Glycine max pGmPM18 35 kDa seed maturation protein [Q9ZTY1]

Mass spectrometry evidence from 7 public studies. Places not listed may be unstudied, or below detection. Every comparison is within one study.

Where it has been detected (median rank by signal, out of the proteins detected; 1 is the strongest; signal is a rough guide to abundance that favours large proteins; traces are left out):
- tempeh (microbial community with Glycine max); #35 of 1100 (1 study)
- alternative protein food; #110 of 4300 (1 study)
- tofu; #88 of 1300 (1 study)
- soy milk; #52 of 160 (1 study)
- seed; #47 of 98 (1 study)
- radicle; #680 of 3100 (1 study)

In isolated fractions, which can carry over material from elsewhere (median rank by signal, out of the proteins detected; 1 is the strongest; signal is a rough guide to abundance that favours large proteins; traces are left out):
- seed, protein isolate; #47 of 220 (1 study)

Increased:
- 50 mM CaCl2 vs water, in radicles of germinating soybean seeds: 5.3× (n=3)
- flooding (2 days) vs non-flooded, in wild type, in roots including hypocotyl of 4-day-old soybean seedlings, cultivar Enrei: 5.5× (n=3)
- flooding (2 days) vs non-flooded, in mutant line, in roots including hypocotyl of 4-day-old soybean seedlings, flooding-tolerant mutant line: 4.6× (n=3)